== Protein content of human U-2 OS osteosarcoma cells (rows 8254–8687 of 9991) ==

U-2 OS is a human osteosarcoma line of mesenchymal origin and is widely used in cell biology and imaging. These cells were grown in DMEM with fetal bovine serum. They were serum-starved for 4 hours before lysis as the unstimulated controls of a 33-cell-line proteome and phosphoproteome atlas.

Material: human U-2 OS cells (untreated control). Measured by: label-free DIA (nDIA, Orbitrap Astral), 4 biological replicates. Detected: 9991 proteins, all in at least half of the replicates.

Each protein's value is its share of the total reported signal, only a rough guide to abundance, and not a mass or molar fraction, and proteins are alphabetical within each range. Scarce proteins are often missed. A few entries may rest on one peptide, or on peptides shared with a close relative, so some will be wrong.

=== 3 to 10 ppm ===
- AASDH, Beta-alanine-activating enzyme
- ABHD17B, Alpha/beta hydrolase domain-containing protein 17B
- ACVR2A, Activin receptor type-2A
- ADAM22, Disintegrin and metalloproteinase domain-containing protein 22
- ADAT1, tRNA-specific adenosine deaminase 1
- ADGRL1, Adhesion G protein-coupled receptor L1
- ALLC, Probable inactive allantoicase
- ALOX12B, Arachidonate 12-lipoxygenase, 12R-type
- ANGPTL2, Angiopoietin-related protein 2
- ANKEF1, Ankyrin repeat and EF-hand domain-containing protein 1
- ANKRD39, Ankyrin repeat domain-containing protein 39
- ANKRD40CL, Putative ANKRD40 C-terminal-like protein
- ANKRD49, Ankyrin repeat domain-containing protein 49
- ANKS3, Ankyrin repeat and SAM domain-containing protein 3
- AP1AR, AP-1 complex-associated regulatory protein
- APBA3, Amyloid-beta A4 precursor protein-binding family A member 3
- ARF1, ADP-ribosylation factor 1
- ARHGAP42, Rho GTPase-activating protein 42
- ARMCX6, Protein ARMCX6
- ARSK, Arylsulfatase K
- ATG14, Beclin 1-associated autophagy-related key regulator
- ATP8B2, Phospholipid-transporting ATPase ID
- ATXN7, Ataxin-7
- AZI2, 5-azacytidine-induced protein 2
- BATF3, Basic leucine zipper transcriptional factor ATF-like 3
- BBS1, BBSome complex member BBS1
- BBS4, BBSome complex member BBS4
- BCDIN3D, RNA 5'-monophosphate methyltransferase
- BMI1, Polycomb complex protein BMI-1
- BNC2, Zinc finger protein basonuclin-2
- BNIP2, BCL2/adenovirus E1B 19 kDa protein-interacting protein 2
- BOK, Bcl-2-related ovarian killer protein
- BTBD3, BTB/POZ domain-containing protein 3
- BTN2A2, Butyrophilin subfamily 2 member A2
- C1QTNF3, Complement C1q tumor necrosis factor-related protein 3
- C2orf68, UPF0561 protein C2orf68
- C4A, Complement C4-A
- CA12, Carbonic anhydrase 12
- CARD8, Caspase recruitment domain-containing protein 8
- CASP10, Caspase-10
- CBY1, Protein chibby homolog 1
- CCBE1, Collagen and calcium-binding EGF domain-containing protein 1
- CCDC14, Coiled-coil domain-containing protein 14
- CCDC180, Coiled-coil domain-containing protein 180
- CCDC77, Coiled-coil domain-containing protein 77
- CCNE1, G1/S-specific cyclin-E1
- CCNF, Cyclin-F
- CCNL2, Cyclin-L2
- CDC25B, M-phase inducer phosphatase 2
- CDIN1, CDAN1-interacting nuclease 1
- CDK13, Cyclin-dependent kinase 13
- CDKN2D, Cyclin-dependent kinase 4 inhibitor D
- CDS1, Phosphatidate cytidylyltransferase 1
- CEP20, Centrosomal protein 20
- CEP72, Centrosomal protein of 72 kDa
- CES2, Cocaine esterase
- CGRRF1, Cell growth regulator with RING finger domain protein 1
- CHD5, Chromodomain-helicase-DNA-binding protein 5
- CHFR, E3 ubiquitin-protein ligase CHFR
- CIB1, Calcium and integrin-binding protein 1
- CIBAR1, CBY1-interacting BAR domain-containing protein 1
- CINP, Cyclin-dependent kinase 2-interacting protein
- CKS1B, Cyclin-dependent kinases regulatory subunit 1
- CLSTN3, Calsyntenin-3
- CMC4, Cx9C motif-containing protein 4
- CNTN1, Contactin-1
- CNTROB, Centrobin
- COL4A1, Collagen alpha-1(IV) chain
- COQ10B, Coenzyme Q-binding protein COQ10 homolog B, mitochondrial
- COX14, Cytochrome c oxidase assembly protein COX14
- COX18, Cytochrome c oxidase assembly protein COX18, mitochondrial
- CPNE4, Copine-4
- CRLS1, Cardiolipin synthase (CMP-forming)
- CRPPA, D-ribitol-5-phosphate cytidylyltransferase
- CRY2, Cryptochrome-2
- CRYL1, Lambda-crystallin homolog
- CSRP3, Cysteine and glycine-rich protein 3
- CTDSP2, Carboxy-terminal domain RNA polymerase II polypeptide A small phosphatase 2
- DCAF8L2, DDB1- and CUL4-associated factor 8-like protein 2
- DCLRE1B, 5' exonuclease Apollo
- DEF8, Differentially expressed in FDCP 8 homolog
- DENND5A, DENN domain-containing protein 5A
- DEPDC5, GATOR1 complex protein DEPDC5
- DEPDC7, DEP domain-containing protein 7
- DGCR2, Integral membrane protein DGCR2/IDD
- DGKE, Diacylglycerol kinase epsilon
- DGKQ, Diacylglycerol kinase theta
- DIPK1B, Divergent protein kinase domain 1B
- DLG4, Disks large homolog 4
- DMAC1, Distal membrane-arm assembly complex protein 1
- DMWD, Dystrophia myotonica WD repeat-containing protein
- DNAJC25, DnaJ homolog subfamily C member 25
- DNAJC30, DnaJ homolog subfamily C member 30, mitochondrial
- DONSON, Protein downstream neighbor of Son
- DOT1L, Histone-lysine N-methyltransferase, H3 lysine-79 specific
- DPH3, Diphthamide biosynthesis protein 3
- DPH7, Diphthine methyltransferase
- DUSP14, Dual specificity protein phosphatase 14
- DYNC2I1, Cytoplasmic dynein 2 intermediate chain 1
- DYNC2LI1, Cytoplasmic dynein 2 light intermediate chain 1
- DYNLT3, Dynein light chain Tctex-type 3
- DYRK2, Dual specificity tyrosine-phosphorylation-regulated kinase 2
- E2F8, Transcription factor E2F8
- EGR1, Early growth response protein 1
- ENDOV, Endonuclease V
- F13A1, Coagulation factor XIII A chain
- FAM118A, Protein FAM118A
- FAM161A, Protein FAM161A
- FAM234B, Protein FAM234B
- FAM53C, Protein FAM53C
- FANCB, Fanconi anemia group B protein
- FBXL14, F-box/LRR-repeat protein 14
- FBXL2, F-box/LRR-repeat protein 2
- FBXL8, F-box/LRR-repeat protein 8
- FBXW2, F-box/WD repeat-containing protein 2
- FGFR3, Fibroblast growth factor receptor 3
- FGGY, FGGY carbohydrate kinase domain-containing protein
- FHIP1A, FHF complex subunit HOOK-interacting protein 1A
- FIBCD1, Fibrinogen C domain-containing protein 1
- FLRT2, Leucine-rich repeat transmembrane protein FLRT2
- FLRT3, Leucine-rich repeat transmembrane protein FLRT3
- FNIP1, Folliculin-interacting protein 1
- FOXC1, Forkhead box protein C1
- FOXN3, Forkhead box protein N3
- FZD1, Frizzled-1
- GAGE2B/GAGE2D, G antigen 2B/2C
- GGNBP2, Gametogenetin-binding protein 2
- GINM1, Glycoprotein integral membrane protein 1
- GJC1, Gap junction gamma-1 protein
- GLYCTK, Glycerate kinase
- GMIP, GEM-interacting protein
- GNAZ, Guanine nucleotide-binding protein G(z) subunit alpha
- GNG4, Guanine nucleotide-binding protein G(I)/G(S)/G(O) subunit gamma-4
- GNG7, Guanine nucleotide-binding protein G(I)/G(S)/G(O) subunit gamma-7
- GPATCH2, G patch domain-containing protein 2
- GPCPD1, Glycerophosphocholine phosphodiesterase GPCPD1
- GPSM2, G-protein-signaling modulator 2
- GRAMD1B, Protein Aster-B
- GTF2IRD1, General transcription factor II-I repeat domain-containing protein 1
- HAUS7, HAUS augmin-like complex subunit 7
- HDAC9, Histone deacetylase 9
- HECA, Headcase protein homolog
- HERPUD2, Homocysteine-responsive endoplasmic reticulum-resident ubiquitin-like domain member 2 protein
- HIGD2A, HIG1 domain family member 2A, mitochondrial
- HLA-H, Putative HLA class I histocompatibility antigen, alpha chain H
- HMGCR, 3-hydroxy-3-methylglutaryl-coenzyme A reductase
- HMGN3, High mobility group nucleosome-binding domain-containing protein 3
- HOXB7, Homeobox protein Hox-B7
- HOXC10, Homeobox protein Hox-C10
- HOXC13, Homeobox protein Hox-C13
- HSPBAP1, HSPB1-associated protein 1
- ICA1, Islet cell autoantigen 1
- IFNGR1, Interferon gamma receptor 1
- IFT80, Intraflagellar transport protein 80 homolog
- IGLON5, IgLON family member 5
- IL10RB, Interleukin-10 receptor subunit beta
- IL1RAPL2, X-linked interleukin-1 receptor accessory protein-like 2
- IMMP2L, Mitochondrial inner membrane protease subunit 2
- IQCC, IQ domain-containing protein C
- JAZF1, Juxtaposed with another zinc finger protein 1
- JPH4, Junctophilin-4
- JRK, Jerky protein homolog
- JTB, Protein JTB
- KAT6B, Histone acetyltransferase KAT6B
- KATNBL1, KATNB1-like protein 1
- KBTBD6, Kelch repeat and BTB domain-containing protein 6
- KCTD7, BTB/POZ domain-containing protein KCTD7
- KIAA0586, Protein TALPID3
- KIF5A, Kinesin heavy chain isoform 5A
- KITLG, Kit ligand
- KLF3, Krueppel-like factor 3
- KLHDC10, Kelch domain-containing protein 10
- KLHL21, Kelch-like protein 21
- KLHL24, Kelch-like protein 24
- KLHL8, Kelch-like protein 8
- KMT5C, Histone-lysine N-methyltransferase KMT5C
- KRT3, Keratin, type II cytoskeletal 3
- LATS2, Serine/threonine-protein kinase LATS2
- LEF1, Lymphoid enhancer-binding factor 1
- LETM2, LETM1 domain-containing protein LETM2, mitochondrial
- LIN52, Protein lin-52 homolog
- LRP10, Low-density lipoprotein receptor-related protein 10
- LRP12, Low-density lipoprotein receptor-related protein 12
- LRRC45, Leucine-rich repeat-containing protein 45
- MAGEA6, Melanoma-associated antigen 6
- MAGEB6, Melanoma-associated antigen B6
- MAML1, Mastermind-like protein 1
- MANEAL, Glycoprotein endo-alpha-1,2-mannosidase-like protein
- MAP2K5, Dual specificity mitogen-activated protein kinase kinase 5
- MAP3K11, Mitogen-activated protein kinase kinase kinase 11
- MAP3K5, Mitogen-activated protein kinase kinase kinase 5
- MAPKAPK5, MAP kinase-activated protein kinase 5
- MATK, Megakaryocyte-associated tyrosine-protein kinase
- MCM8, DNA helicase MCM8
- MCRIP2, MAPK regulated corepressor interacting protein 2
- MERTK, Tyrosine-protein kinase Mer
- METAP1D, Methionine aminopeptidase 1D, mitochondrial
- METTL18, Histidine protein methyltransferase 1 homolog
- MFSD12, Major facilitator superfamily domain-containing protein 12
- MFSD6, Major facilitator superfamily domain-containing protein 6
- MINDY1, Ubiquitin carboxyl-terminal hydrolase MINDY-1
- MKRN1, E3 ubiquitin-protein ligase makorin-1
- MN1, Transcriptional activator MN1
- MOSPD1, Motile sperm domain-containing protein 1
- MRAS, Ras-related protein M-Ras
- MTARC1, Mitochondrial amidoxime-reducing component 1
- MTRF1L, Peptide chain release factor 1-like, mitochondrial
- MTRFR, Mitochondrial translation release factor in rescue
- MTURN, Maturin
- MUTYH, Adenine DNA glycosylase
- MYO18B, Unconventional myosin-XVIIIb
- MYRF, Myelin regulatory factor
- NACA4P, Putative nascent polypeptide-associated complex subunit alpha-like protein
- NAIF1, Nuclear apoptosis-inducing factor 1
- NCOA1, Nuclear receptor coactivator 1
- NEBL, Nebulette
- NEDD9, Enhancer of filamentation 1
- NEK4, Serine/threonine-protein kinase Nek4
- NID1, Nidogen-1
- NIPA1, Magnesium transporter NIPA1
- NIPSNAP3B, Protein NipSnap homolog 3B
- NOG, Noggin
- NR1D2, Nuclear receptor subfamily 1 group D member 2
- NR4A3, Nuclear receptor subfamily 4 group A member 3
- NUAK1, NUAK family SNF1-like kinase 1
- NUS1, Dehydrodolichyl diphosphate synthase complex subunit NUS1
- NXT2, NTF2-related export protein 2
- OGFRL1, Opioid growth factor receptor-like protein 1
- ORMDL3, ORM1-like protein 3
- PABIR1, PPP2R1A-PPP2R2A-interacting phosphatase regulator 1
- PAK3, Serine/threonine-protein kinase PAK 3
- PAQR7, Membrane progestin receptor alpha
- PCARE, Photoreceptor cilium actin regulator
- PCBP3, Poly(rC)-binding protein 3
- PCDHB9, Protocadherin beta-9
- PCDHGA11, Protocadherin gamma-A11
- PDE1A, Dual specificity calcium/calmodulin-dependent 3',5'-cyclic nucleotide phosphodiesterase 1A
- PDGFRA, Platelet-derived growth factor receptor alpha
- PDP2, [Pyruvate dehydrogenase [acetyl-transferring]]-phosphatase 2, mitochondrial
- PER2, Period circadian protein homolog 2
- PEX6, Peroxisomal ATPase PEX6
- PGAP6, Post-GPI attachment to proteins factor 6
- PGPEP1, Pyroglutamyl-peptidase 1
- PHETA1, Sesquipedalian-1
- PHF12, PHD finger protein 12
- PHF13, PHD finger protein 13
- PHF20, PHD finger protein 20
- PICK1, PRKCA-binding protein
- PIGM, GPI alpha-1,4-mannosyltransferase I, catalytic subunit
- PIGN, GPI ethanolamine phosphate transferase 1
- PIK3CD, Phosphatidylinositol 4,5-bisphosphate 3-kinase catalytic subunit delta isoform
- PIPSL, Putative PIP5K1A and PSMD4-like protein
- PLEKHA7, Pleckstrin homology domain-containing family A member 7
- PLEKHG1, Pleckstrin homology domain-containing family G member 1
- PLEKHM1, Pleckstrin homology domain-containing family M member 1
- PLSCR4, Phospholipid scramblase 4
- PLXNB1, Plexin-B1
- PNKD, Probable thioesterase PNKD
- POLR3H, DNA-directed RNA polymerase III subunit RPC8
- POTEJ, POTE ankyrin domain family member J
- PPP1R1A, Protein phosphatase 1 regulatory subunit 1A
- PPP1R35, Protein phosphatase 1 regulatory subunit 35
- PPP2R3C, Serine/threonine-protein phosphatase 2A regulatory subunit B'' subunit gamma
- PPTC7, Protein phosphatase PTC7 homolog
- PRDM15, PR domain zinc finger protein 15
- PRMT2, Protein arginine N-methyltransferase 2
- PRR5, Proline-rich protein 5
- PSMC3IP, Homologous-pairing protein 2 homolog
- PTPN18, Tyrosine-protein phosphatase non-receptor type 18
- PWWP3A, PWWP domain-containing DNA repair factor 3A
- R3HDM2, R3H domain-containing protein 2
- RAD51D, DNA repair protein RAD51 homolog 4
- RAD54L, DNA repair and recombination protein RAD54-like
- RASSF1, Ras association domain-containing protein 1
- RBKS, Ribokinase
- RBM23, Probable RNA-binding protein 23
- RBM41, RNA-binding protein 41
- RBM47, RNA-binding protein 47
- RECK, Reversion-inducing cysteine-rich protein with Kazal motifs
- RGCC, Regulator of cell cycle RGCC
- RGL2, Ral guanine nucleotide dissociation stimulator-like 2
- RGPD5, RANBP2-like and GRIP domain-containing protein 5/6
- RIMKLB, Beta-citrylglutamate synthase B
- RND3, Rho-related GTP-binding protein RhoE
- RNF13, E3 ubiquitin-protein ligase RNF13
- RNF167, E3 ubiquitin-protein ligase RNF167
- RNF34, E3 ubiquitin-protein ligase RNF34
- RNF6, E3 ubiquitin-protein ligase RNF6
- ROBO3, Roundabout homolog 3
- ROR2, Tyrosine-protein kinase transmembrane receptor ROR2
- RPP21, Ribonuclease P protein subunit p21
- RPS6KC1, Ribosomal protein S6 kinase delta-1
- RTN4R, Reticulon-4 receptor
- RUNDC1, RUN domain-containing protein 1
- SCAI, Protein SCAI
- SCARA3, Scavenger receptor class A member 3
- SCLT1, Sodium channel and clathrin linker 1
- SCMH1, Polycomb protein SCMH1
- SCNM1, Sodium channel modifier 1
- SDHAF3, Succinate dehydrogenase assembly factor 3, mitochondrial
- SDHD, Succinate dehydrogenase [ubiquinone] cytochrome b small subunit, mitochondrial
- SEMA3E, Semaphorin-3E
- SEMA4F, Semaphorin-4F
- SENP2, Sentrin-specific protease 2
- SENP5, Sentrin-specific protease 5
- SENP7, Sentrin-specific protease 7
- SERGEF, Secretion-regulating guanine nucleotide exchange factor
- SERINC3, Serine incorporator 3
- SERTAD2, SERTA domain-containing protein 2
- SETD9, SET domain-containing protein 9
- SFMBT1, Scm-like with four MBT domains protein 1
- SFT2D2, Vesicle transport protein SFT2B
- SGCE, Epsilon-sarcoglycan
- SH3RF3, E3 ubiquitin-protein ligase SH3RF3
- SH3TC2, SH3 domain and tetratricopeptide repeat-containing protein 2
- SHISA4, Protein shisa-4
- SIAH1, E3 ubiquitin-protein ligase SIAH1
- SLC12A6, Solute carrier family 12 member 6
- SLC23A2, Solute carrier family 23 member 2
- SLC25A14, Brain mitochondrial carrier protein 1
- SLC25A26, Mitochondrial S-adenosylmethionine carrier protein
- SLC25A28, Mitoferrin-2
- SLC25A35, Solute carrier family 25 member 35
- SLC25A46, Mitochondrial outer membrane protein SLC25A46
- SLC27A6, Long-chain fatty acid transport protein 6
- SLC2A4, Solute carrier family 2, facilitated glucose transporter member 4
- SLC35A1, CMP-sialic acid transporter
- SLC6A9, Sodium- and chloride-dependent glycine transporter 1
- SLC8A2, Sodium/calcium exchanger 2
- SLC9A2, Sodium/hydrogen exchanger 2
- SLC9A7, Sodium/hydrogen exchanger 7
- SLX4IP, Protein SLX4IP
- SMIM13, Small integral membrane protein 13
- SMIM26, Small integral membrane protein 26
- SMIM7, Small integral membrane protein 7
- SMPD2, Sphingomyelin phosphodiesterase 2
- SNRK, SNF-related serine/threonine-protein kinase
- SOCS1, Suppressor of cytokine signaling 1
- SOX2, Transcription factor SOX-2
- SPEG, Striated muscle preferentially expressed protein kinase
- SPHK1, Sphingosine kinase 1
- SPIN2B, Spindlin-2B
- SPIRE1, Protein spire homolog 1
- SPRED2, Sprouty-related, EVH1 domain-containing protein 2
- SPRTN, DNA-dependent metalloprotease SPRTN
- SRGAP1, SLIT-ROBO Rho GTPase-activating protein 1
- SRRD, SRR1-like protein
- SS18L1, Calcium-responsive transactivator
- STK33, Serine/threonine-protein kinase 33
- STK35, Serine/threonine-protein kinase 35
- STMN3, Stathmin-3
- STON2, Stonin-2
- STRIP2, Striatin-interacting protein 2
- STX2, Syntaxin-2
- SUCO, SUN domain-containing ossification factor
- SYCE1, Synaptonemal complex central element protein 1
- SYP, Synaptophysin
- SYT11, Synaptotagmin-11
- TADA2A, Transcriptional adapter 2-alpha
- TADA2B, Transcriptional adapter 2-beta
- TBC1D16, TBC1 domain family member 16
- TCEAL2, Transcription elongation factor A protein-like 2
- TCF19, Transcription factor 19
- TECPR1, Tectonin beta-propeller repeat-containing protein 1
- TEDC2, Tubulin epsilon and delta complex protein 2
- TEF, Thyrotroph embryonic factor
- TET2, Methylcytosine dioxygenase TET2
- TGFBR2, TGF-beta receptor type-2
- THAP4, Peroxynitrite isomerase THAP4
- THBS3, Thrombospondin-3
- TIMM17A, Mitochondrial import inner membrane translocase subunit Tim17-A
- TMBIM1, Protein lifeguard 3
- TMEM131L, Transmembrane protein 131-like
- TMEM147, BOS complex subunit TMEM147
- TMEM179B, Transmembrane protein 179B
- TMEM18, Transmembrane protein 18
- TMEM39B, Transmembrane protein 39B
- TMEM45A, Transmembrane protein 45A
- TMEM54, Transmembrane protein 54
- TMEM59, Transmembrane protein 59
- TMEM94, Transmembrane protein 94
- TMTC2, Protein O-mannosyl-transferase TMTC2
- TNFRSF1A, Tumor necrosis factor receptor superfamily member 1A
- TNKS, Poly [ADP-ribose] polymerase tankyrase-1
- TPCN1, Two pore channel protein 1
- TRAIP, E3 ubiquitin-protein ligase TRAIP
- TRAK1, Trafficking kinesin-binding protein 1
- TRAPPC6A, Trafficking protein particle complex subunit 6A
- TRERF1, Transcriptional-regulating factor 1
- TRIM37, E3 ubiquitin-protein ligase TRIM37
- TRIM41, E3 ubiquitin-protein ligase TRIM41
- TRMT13, tRNA:m(4)X modification enzyme TRM13 homolog
- TRPM7, Transient receptor potential cation channel subfamily M member 7
- TSPAN6, Tetraspanin-6
- TTC7B, Tetratricopeptide repeat protein 7B
- TTC8, Tetratricopeptide repeat protein 8
- UBALD2, UBA-like domain-containing protein 2
- UBE2E3, Ubiquitin-conjugating enzyme E2 E3
- UBE3D, E3 ubiquitin-protein ligase E3D
- UBL3, Ubiquitin-like protein 3
- UNC50, Protein unc-50 homolog
- UNKL, Putative E3 ubiquitin-protein ligase UNKL
- USF3, Basic helix-loop-helix domain-containing protein USF3
- USP12, Ubiquitin carboxyl-terminal hydrolase 12
- USP38, Ubiquitin carboxyl-terminal hydrolase 38
- USP43, Ubiquitin carboxyl-terminal hydrolase 43
- VAMP4, Vesicle-associated membrane protein 4
- WDR25, WD repeat-containing protein 25
- WDR83, WD repeat domain-containing protein 83
- WDR83OS, PAT complex subunit Asterix
- WNK3, Serine/threonine-protein kinase WNK3
- WNT5B, Protein Wnt-5b
- WWC1, Protein KIBRA
- XAGE1A, X antigen family member 1
- XIRP1, Xin actin-binding repeat-containing protein 1
- YDJC, Carbohydrate deacetylase
- YIPF2, Protein YIPF2
- ZBTB48, Zinc finger and BTB domain-containing protein 48
- ZBTB7B, Zinc finger and BTB domain-containing protein 7B
- ZC3H12C, Probable ribonuclease ZC3H12C
- ZCCHC7, Zinc finger CCHC domain-containing protein 7
- ZDHHC18, Palmitoyltransferase ZDHHC18
- ZDHHC4, Palmitoyltransferase ZDHHC4
- ZFAND3, AN1-type zinc finger protein 3
- ZFAND5, AN1-type zinc finger protein 5
- ZFP36L2, mRNA decay activator protein ZFP36L2
- ZFP64, Zinc finger protein 64
- ZNF146, Zinc finger protein OZF
- ZNF654, Zinc finger protein 654
- ZNF697, Zinc finger protein 697
- ZNF771, Zinc finger protein 771
- ZNF865, Zinc finger protein 865
- ZSCAN21, Zinc finger and SCAN domain-containing protein 21
- ZXDC, Zinc finger protein ZXDC